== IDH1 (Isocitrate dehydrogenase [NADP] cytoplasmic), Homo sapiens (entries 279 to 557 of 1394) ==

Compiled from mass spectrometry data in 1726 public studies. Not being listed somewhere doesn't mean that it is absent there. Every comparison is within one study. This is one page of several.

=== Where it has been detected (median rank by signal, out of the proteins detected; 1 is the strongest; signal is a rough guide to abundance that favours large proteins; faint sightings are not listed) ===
• AML blasts  no. 330 of 5800 (2 studies, 220 to 430)
• CFPAC-1 cells  no. 200 of 2200 (2 studies)
• pelvis  no. 320 of 5400 (1 study)
• KM12 cells  no. 320 of 5500 (2 studies, 51 to 590)
• NT2 cells  no. 340 of 6100 (2 studies, 250 to 430)
• MRC-5 cells  no. 260 of 3500 (3 studies, 260 to 470)
• vertebra  no. 330 of 5700 (1 study)
• bronchial epithelial cells (Homo sapiens with Severe acute respiratory syndrome-related coronavirus)  no. 320 of 5400 (1 study)
• Ewing sarcoma xenograft tumors (Homo sapiens with Mus musculus)  no. 330 of 5600 (1 study)
• thoracic aorta  no. 360 of 6800 (1 study)
• liver metastasis  no. 370 of 7000 (1 study)
• MDA-MB-415 cells  no. 280 of 4000 (1 study)
• iPSC-derived midbrain progenitor cells  no. 360 of 6700 (1 study)
• JSQ-3 cells  no. 250 of 3300 (1 study)
• LM3 cells  no. 320 of 5300 (1 study)
• monocytes (Homo sapiens with Zika virus)  no. 240 of 2800 (1 study)
• iPSC-derived cardiomyocytes  no. 310 of 4600 (8 studies, middle half 230 to 460)
• bone marrow  no. 280 of 3800 (2 studies, 87 to 470)
• A549-ACE2 cells (Homo sapiens with Severe acute respiratory syndrome coronavirus 2)  no. 340 of 5700 (3 studies, 280 to 500)
• brainstem organoids  no. 250 of 3000 (1 study)
• MAST109 cells  no. 420 of 8700 (1 study)
• colorectal tumor  no. 290 of 4000 (5 studies, 120 to 390)
• nasal secretions  no. 170 of 1400 (1 study)
• SW1990 cells  no. 380 of 7000 (1 study)
• rectal cancer  no. 290 of 4000 (1 study)
• gastric tumor tissue  no. 180 of 1500 (1 study)
• germinal vesicle oocytes  no. 360 of 6000 (1 study)
• BT40 cells  no. 320 of 4600 (1 study)
• pancreatic cancer cell lines  no. 280 of 3500 (1 study)
• SiHa cells (Homo sapiens with Human papillomavirus type 16)  no. 290 of 3900 (1 study)
• liver endothelial cells  no. 430 of 8400 (1 study)
• NIH:OVCAR-3 cells  no. 330 of 4900 (1 study)
• A549 cells (Homo sapiens with Severe acute respiratory syndrome coronavirus 2)  no. 300 of 4100 (4 studies, 140 to 340)
• mesenchymal stem cells  no. 370 of 6300 (3 studies, 170 to 670)
• iris  no. 250 of 2800 (1 study)
• CD34+ hematopoietic stem/progenitor cells  no. 400 of 7000 (1 study)
• oral squamous cell carcinoma tissue  no. 200 of 1700 (1 study)
• bronchial epithelial cells (Homo sapiens with Severe acute respiratory syndrome coronavirus 2)  no. 350 of 5400 (1 study)
• ovary  no. 290 of 3600 (2 studies, 270 to 300)
• aortic endothelial cells  no. 380 of 6100 (2 studies, 180 to 570)
• N/TERT keratinocytes  no. 330 of 4700 (1 study)
• brain microvascular endothelial cells  no. 340 of 4900 (5 studies, 250 to 530)
• A549-ACE2 cells  no. 360 of 5700 (3 studies, 290 to 520)
• AGS cells  no. 350 of 5300 (3 studies, 190 to 450)
• RT-112 cells  no. 250 of 2600 (2 studies, 120 to 370)
• dermal lymphatic endothelial cells  no. 330 of 4600 (1 study)
• sonicate fluid  no. 210 of 1900 (2 studies, 150 to 270)
• pancreatic tumor epithelium  no. 270 of 3200 (1 study)
• intermediate monocytes  no. 310 of 4100 (1 study)
• HaCaT cells (Homo sapiens with Human alphaherpesvirus 1)  no. 370 of 5800 (1 study)
• ileal surface epithelium  no. 160 of 1100 (1 study)
• epithelium overlying fibroblastic foci  no. 250 of 2500 (1 study)
• cancer-associated fibroblasts  no. 400 of 6700 (2 studies, 390 to 420)
• EGI-1 cells  no. 380 of 5800 (1 study)
• oocytes  no. 220 of 1900 (1 study)
• glioblastoma tumor  no. 280 of 3100 (1 study)
• breast  no. 240 of 2300 (6 studies, 150 to 660)
• lung adenocarcinoma cells  no. 380 of 5600 (3 studies, 250 to 390)
• cardiac endothelial cells  no. 460 of 8400 (1 study)
• SK-MEL-147 cells  no. 450 of 8000 (1 study)
• cholangiocytes  no. 440 of 7500 (1 study)
• olfactory mucosa  no. 290 of 3300 (1 study)
• HBEC3-KT cells  no. 340 of 4600 (1 study)
• HPAC cells  no. 250 of 2400 (3 studies, 120 to 340)
• frontal lobe  no. 280 of 3000 (1 study)
• lung endothelial cells  no. 470 of 8500 (1 study)
• WI-38 cells  no. 260 of 2500 (1 study)
• HFFF-TERT fibroblasts (Homo sapiens with Human betaherpesvirus 5)  no. 430 of 7000 (2 studies, 180 to 680)
• MFM223 and MDA-MB-231 cells  no. 430 of 6900 (1 study)
• HT-29 cells  no. 430 of 7100 (6 studies, 280 to 1200)
• SET-2 cells  no. 400 of 5900 (1 study)
• low-grade serous ovarian carcinoma cell lines  no. 380 of 5500 (1 study)
• limbal epithelial stem cells  no. 330 of 4100 (1 study)
• cytotrophoblast progenitor cells  no. 280 of 2900 (1 study)
• SU-DIPGXIII cells  no. 260 of 2600 (1 study)
• GSC456 glioblastoma stem cells  no. 430 of 7000 (1 study)
• tear fluid and conjunctival cells  no. 170 of 1100 (1 study)
• ReN-derived astrocytes  no. 250 of 2300 (1 study)
• mobilized peripheral blood CD34+ cells  no. 480 of 8300 (1 study)
• KCNR cells  no. 490 of 8700 (1 study)
• terminal ileum  no. 210 of 1500 (1 study)
• SiHa cells  no. 200 of 1400 (1 study)
• cultured breast cell line  no. 440 of 6900 (1 study)
• SW480 and SW620 cells  no. 320 of 3700 (1 study)
• HFFF-TERT fibroblasts (Homo sapiens with Vaccinia virus)  no. 450 of 6900 (2 studies, 220 to 680)
• kidney endothelial cells  no. 500 of 8500 (1 study)
• neutrophils  no. 300 of 3100 (4 studies, 120 to 330)
• H292 cells  no. 220 of 1700 (1 study)
• tumor interstitial fluid  no. 200 of 1400 (2 studies, 180 to 220)
• breast tumor  no. 310 of 3200 (9 studies, middle half 240 to 390)
• NCI-H1975 cells  no. 410 of 5500 (2 studies, 130 to 680)
• dermal interstitial fluid  no. 200 of 1300 (1 study)
• brain endothelial cells  no. 510 of 8500 (1 study)
• HFFF2 cells (Homo sapiens with Human betaherpesvirus 5)  no. 460 of 6800 (1 study)
• cardiac fibroblasts  no. 310 of 3200 (2 studies, 290 to 340)
• dermal microvascular endothelial cells  no. 460 of 6700 (2 studies, 440 to 470)
• BLM cells  no. 490 of 7700 (1 study)
• MKN cells  no. 260 of 2200 (1 study)
• SW480 cells  no. 450 of 6500 (9 studies, middle half 380 to 610)
• HAP1 cells  no. 470 of 7000 (11 studies, middle half 430 to 600)
• bronchial epithelial cells  no. 340 of 3700 (3 studies, 260 to 420)
• WM-266-4 cells  no. 280 of 2500 (1 study)
• cancer cell lines  no. 470 of 6900 (2 studies, 380 to 570)
• DAOY cells  no. 440 of 5900 (2 studies, 250 to 630)
• NCI-H660 cells  no. 560 of 9500 (1 study)
• bone marrow mesenchymal stem cells  no. 360 of 4000 (3 studies, 170 to 380)
• lung  no. 330 of 3200 (10 studies, middle half 280 to 490)
• SNU-C5 cells  no. 520 of 8000 (1 study)
• SNU-C5 cells (Homo sapiens with Escherichia coli)  no. 560 of 9100 (1 study)
• skeletal muscle myotubes  no. 340 of 3400 (2 studies, 260 to 420)
• lung microvascular endothelial cells  no. 390 of 4600 (1 study)
• Calu-3 cells  no. 500 of 7400 (2 studies, 130 to 880)
• KMS-34 cells  no. 400 of 4700 (1 study)
• LUHMES cells  no. 400 of 4700 (2 studies, 380 to 420)
• mammary epithelial and breast cancer cell lines  no. 380 of 4300 (1 study)
• pancreatic stroma  no. 260 of 2000 (1 study)
• infrarenal aorta  no. 280 of 2300 (1 study)
• Hs 766T cells  no. 290 of 2400 (2 studies, 280 to 300)
• lymph node perfusate  no. 230 of 1500 (1 study)
• epidermis of skin equivalent  no. 360 of 3700 (1 study)
• sweat  no. 180 of 920 (2 studies)
• SH-SY5Y cells  no. 500 of 7100 (16 studies, middle half 380 to 650)
• fibroblasts (Homo sapiens with Murine respirovirus)  no. 510 of 7300 (1 study)
• endothelial cells  no. 310 of 2700 (2 studies, 260 to 360)
• internal thoracic artery endothelial cells  no. 330 of 3000 (1 study)
• SIG-M5 cells  no. 460 of 5800 (1 study)
• 3D bone model  no. 350 of 3300 (1 study)
• lentoid bodies  no. 560 of 8700 (1 study)
• A549 cells (Homo sapiens with Human adenovirus C serotype 5)  no. 450 of 5600 (1 study)
• breast milk  no. 130 of 460 (1 study)
• proximal colon  no. 240 of 1600 (1 study)
• EBC-1 cells  no. 430 of 5000 (2 studies, 280 to 570)
• testicular peritubular cells  no. 310 of 2600 (2 studies, 170 to 440)
• blood neutrophils  no. 380 of 3900 (8 studies, middle half 350 to 500)
• duodenum  no. 220 of 1300 (2 studies, 210 to 240)
• blood outgrowth endothelial cells  no. 560 of 8300 (1 study)
• MCF10A cells  no. 360 of 3400 (11 studies, middle half 350 to 410)
• RD cells  no. 540 of 7700 (2 studies, 450 to 630)
• Panc 10.05 cells  no. 450 of 5500 (1 study)
• endothelial colony forming cells  no. 560 of 8300 (1 study)
• skull  no. 400 of 4200 (2 studies, 370 to 430)
• peripheral blood leukemia cells  no. 460 of 5600 (3 studies, 320 to 580)
• olfactory neuroepithelial cells  no. 330 of 2900 (1 study)
• PSN1 cells  no. 580 of 8900 (1 study)
• seminal vesicle  no. 260 of 1800 (1 study)
• PC-3 cells  no. 470 of 5800 (10 studies, middle half 330 to 600)
• skull bone marrow  no. 410 of 4300 (1 study)
• RD cells (Homo sapiens with Enterovirus A71)  no. 320 of 2600 (1 study)
• SK-HEP-1 cells  no. 380 of 3600 (1 study)
• HPAF-II cells  no. 320 of 2700 (3 studies, 170 to 380)
• LOUCY cells  no. 380 of 3600 (1 study)
• CaOV3 cells  no. 440 of 5000 (1 study)
• ACHN cells  no. 370 of 3400 (1 study)
• DKFZ-BT40 cells  no. 470 of 5600 (1 study)
• hematopoietic stem cells  no. 370 of 3500 (1 study)
• osteoblasts  no. 530 of 7100 (1 study)
• RERF-LC-KJ cells  no. 360 of 3300 (1 study)
• SCC61 cells  no. 360 of 3300 (1 study)
• placenta  no. 250 of 1600 (3 studies, 90 to 580)
• trophectoderm stem cells  no. 350 of 3000 (1 study)
• AC16 cells  no. 510 of 6500 (2 studies, 490 to 540)
• keratinocytes  no. 410 of 4100 (6 studies, 240 to 490)
• HEK293T cells (Homo sapiens with Severe acute respiratory syndrome coronavirus 2)  no. 460 of 5200 (1 study)
• SaOS-2 cells  no. 470 of 5400 (2 studies, 410 to 530)
• head and neck squamous cell carcinoma tumor  no. 620 of 9200 (1 study)
• BT-549 cells  no. 500 of 5900 (4 studies, 260 to 940)
• ventricular zone  no. 330 of 2600 (1 study)
• GAMG cells  no. 540 of 7000 (2 studies)
• RS4;11 cells  no. 500 of 5800 (1 study)
• bone marrow leukemic blasts  no. 300 of 2200 (1 study)
• acute myeloid leukemia cells  no. 430 of 4300 (1 study)
• glioblastoma  no. 380 of 3400 (8 studies, middle half 320 to 460)
• HEL92.1.7 cells  no. 500 of 5800 (1 study)
• distal colon  no. 260 of 1600 (1 study)
• skin  no. 280 of 1800 (15 studies, middle half 210 to 380)
• BE(2)-C cells  no. 490 of 5400 (2 studies, 210 to 760)
• OCI-AML2 cells  no. 480 of 5200 (2 studies, 440 to 520)
• oral squamous cell carcinoma  no. 450 of 4600 (1 study)
• coronary artery  no. 200 of 880 (1 study)
• neuroepithelial stem cells  no. 380 of 3200 (1 study)
• CHLA-266 cells  no. 350 of 2700 (1 study)
• RPMI-8226 cells  no. 530 of 6200 (2 studies, 470 to 590)
• NCM460 cells  no. 250 of 1300 (1 study)
• bile duct  no. 360 of 2800 (2 studies, 280 to 440)
• OMM2.5 cells  no. 390 of 3400 (1 study)
• Panc-1 cells  no. 510 of 5600 (8 studies, middle half 460 to 820)
• EOL-1 cells  no. 520 of 5900 (1 study)
• umbilical vein endothelial cells  no. 440 of 4100 (6 studies, 420 to 860)
• bone marrow plasma cells  no. 480 of 4900 (2 studies, 440 to 520)
• UT-7 cells  no. 520 of 5900 (1 study)
• NB4 cells  no. 480 of 4900 (2 studies, 310 to 650)
• SCaBER cells  no. 510 of 5400 (1 study)
• TEX cells  no. 570 of 6800 (1 study)
• intestinal organoids  no. 240 of 1200 (2 studies, 71 to 400)
• ARPE-19 cells  no. 560 of 6600 (2 studies, 470 to 650)
• A549 cells (Homo sapiens with Influenza B virus)  no. 500 of 5300 (1 study)
• MCF7 cells  no. 450 of 4200 (37 studies, middle half 310 to 640)
• MV4-11 cells  no. 560 of 6300 (6 studies, 230 to 990)
• A431 cells  no. 550 of 6200 (4 studies, 360 to 1100)
• NBL-S cells  no. 440 of 3900 (1 study)
• OV231 cells  no. 600 of 7200 (1 study)
• H1299 cells  no. 600 of 7300 (3 studies, 210 to 1300)
• HaCaT cells  no. 340 of 2300 (10 studies, middle half 220 to 380)
• colon submucosa/wall  no. 390 of 3000 (1 study)
• skin fibroblasts  no. 440 of 3900 (10 studies, middle half 410 to 520)
• AML cells  no. 540 of 5800 (4 studies, 220 to 840)
• SNU-387 cells  no. 560 of 6300 (2 studies, 450 to 670)
• glomeruli  no. 440 of 3800 (2 studies, 400 to 480)
• KGN cells  no. 450 of 4100 (3 studies, 220 to 670)
• low-density neutrophils  no. 410 of 3200 (1 study)
• platelets  no. 400 of 3100 (7 studies, 340 to 670)
• iPSC-derived endothelial cells  no. 590 of 6700 (1 study)
• DU145 cells  no. 570 of 6200 (2 studies, 430 to 710)
• Tig120 fibroblasts  no. 420 of 3500 (1 study)
• RCC4 cells  no. 570 of 6300 (1 study)
• ovarian clear cell carcinoma cells  no. 560 of 6100 (1 study)
• A2780 cells  no. 570 of 6100 (4 studies, 440 to 680)
• Huh7 xenograft tumor (Homo sapiens with Mus musculus)  no. 480 of 4400 (1 study)
• right atrium  no. 530 of 5200 (2 studies, 520 to 530)
• alveoli  no. 270 of 1400 (1 study)
• OVCAR-3 cells  no. 620 of 7300 (3 studies, 410 to 680)
• lens  no. 220 of 880 (2 studies, 140 to 300)
• hTERT RPE-1 cells  no. 620 of 7100 (3 studies, 450 to 970)
• epidermal keratinocytes  no. 400 of 2900 (3 studies, 150 to 1500)
• stratum corneum  no. 440 of 3500 (1 study)
• HPNE cells  no. 520 of 4900 (1 study)
• PL45 cells  no. 370 of 2500 (1 study)
• iPSC-derived neural stem cells (Homo sapiens with Dengue virus)  no. 290 of 1500 (1 study)
• NLF cells  no. 450 of 3600 (1 study)
• OCI cells  no. 400 of 2900 (1 study)
• meibomian gland carcinoma cells  no. 460 of 3800 (1 study)
• aortic valve  no. 470 of 3800 (1 study)
• lung airway cells  no. 300 of 1500 (1 study)
• esophagus  no. 400 of 2800 (6 studies, 180 to 460)
• meningioma  no. 310 of 1600 (2 studies, 260 to 350)
• left atrium  no. 560 of 5300 (1 study)
• teratoma  no. 450 of 3400 (1 study)
• SKM-1 cells  no. 600 of 6000 (1 study)
• dermal fibroblasts  no. 570 of 5300 (10 studies, middle half 480 to 690)
• bronchoalveolar lavage fluid  no. 340 of 1800 (5 studies, 220 to 660)
• Huh7 cells (Homo sapiens with Zika virus)  no. 340 of 1800 (1 study)
• peritoneum  no. 140 of 320 (1 study)
• NCH82 cells  no. 400 of 2600 (1 study)
• spleen  no. 450 of 3200 (1 study)
• KG-1a cells  no. 620 of 6000 (1 study)
• Hs 578T cells  no. 610 of 5800 (1 study)
• liver perfusate  no. 100 of 170 (1 study)
• K562 cells  no. 620 of 5900 (23 studies, middle half 430 to 1000)
• U2OS cells  no. 580 of 5200 (18 studies, middle half 400 to 780)
• MOLM-13 cells  no. 560 of 4800 (4 studies, 260 to 1300)
• A431/CCKBR cells  no. 480 of 3500 (1 study)
• pancreatic tumor stroma  no. 350 of 1900 (1 study)
• lymph node  no. 360 of 2000 (1 study)
• cardiac organoids  no. 590 of 5200 (2 studies, 550 to 620)
• HCC827 cells  no. 540 of 4500 (2 studies, 130 to 960)
• HT-1080 cells  no. 580 of 5000 (5 studies, 300 to 1000)
• iPSC-derived astrocytes  no. 670 of 6800 (4 studies, 340 to 1300)
• bone marrow stromal stem cells  no. 500 of 3700 (1 study)
• peripheral blood mononuclear cells  no. 630 of 5900 (5 studies, 250 to 1100)
• ERα-CALUX cells  no. 560 of 4700 (1 study)
• iPSC-derived neural stem cells  no. 320 of 1500 (1 study)
• pelvis bone marrow  no. 610 of 5500 (1 study)
• THP-1 cells  no. 550 of 4400 (19 studies, middle half 400 to 670)
• KURAMOCHI cells  no. 590 of 5100 (1 study)
• blood platelets  no. 420 of 2600 (4 studies, 250 to 470)
• HUVEC  no. 650 of 6000 (7 studies, 350 to 830)
• iPSC-derived cardioids  no. 560 of 4600 (1 study)
• articular cartilage  no. 210 of 630 (3 studies, 110 to 220)
• epidermis  no. 320 of 1400 (4 studies, 160 to 390)
• THP-1 macrophages (Homo sapiens with Vaccinia virus)  no. 710 of 7200 (1 study)
• THP-1 cells (Homo sapiens with Semliki Forest virus)  no. 590 of 4900 (1 study)
• soleus muscle  no. 580 of 4700 (2 studies, 520 to 640)
• bladder cancer cell lines  no. 590 of 4900 (1 study)
• prefrontal cortex  no. 610 of 5100 (2 studies, 390 to 820)
• HCT116 cells  no. 610 of 5100 (32 studies, middle half 480 to 680)
• imBMEP-A cells  no. 510 of 3500 (1 study)
• IMR-90 cells  no. 740 of 7500 (1 study)
• HGEK-16 gingival keratinocytes (Homo sapiens with Aggregatibacter actinomycetemcomitans)  no. 490 of 3300 (1 study)
• dermis  no. 360 of 1800 (2 studies, 350 to 370)